# 3-phosphoshikimate 1-carboxyvinyltransferase (aroA) in Staphylococcus aureus

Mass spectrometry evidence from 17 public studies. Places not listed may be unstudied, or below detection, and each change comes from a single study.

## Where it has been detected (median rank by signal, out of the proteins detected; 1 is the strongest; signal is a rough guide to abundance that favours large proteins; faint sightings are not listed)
- cultured cells; no. 680 of 1500 (16 studies, middle half 570 to 860)

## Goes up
- Staphylococcus aureus USA300 JE2 cultures in BHI broth; cefazolin (16 µg/mL) vs untreated: 1.6x (n=3)
- Staphylococcus aureus JE2 (MRSA) cultures grown on agar; growth on bovine serum vs growth on BHI: 8.9x (n=5)
- Staphylococcus aureus JE2 (MRSA) cultures grown on agar; growth in milk vs growth on BHI: 4.3x (n=5)

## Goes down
- Staphylococcus aureus Newman cells recovered from titanium discs after 24 h; nanopillar surface NW-850-5 vs smooth titanium control surface: 1.5x (n=3)
- Staphylococcus aureus JE2 (MRSA) cultures grown on agar; growth in milk vs growth on bovine serum: 1.8x (n=5)